## Zea mays B4FN29 – Tubulin_C domain-containing protein

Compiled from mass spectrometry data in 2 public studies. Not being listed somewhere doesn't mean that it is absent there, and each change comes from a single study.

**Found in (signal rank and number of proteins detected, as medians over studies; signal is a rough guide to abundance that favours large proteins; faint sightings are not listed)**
- embryo	#980 of 1700 (1 study)
- root	#2700 of 5200 (1 study)

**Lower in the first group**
- drought (40% field capacity) vs ambient moisture (80% field capacity), both with autoclaved inoculum [roots of greenhouse-grown maize plants inoculated with Andropogon virginicus soil rhizobiota]: 1.9× (n=3)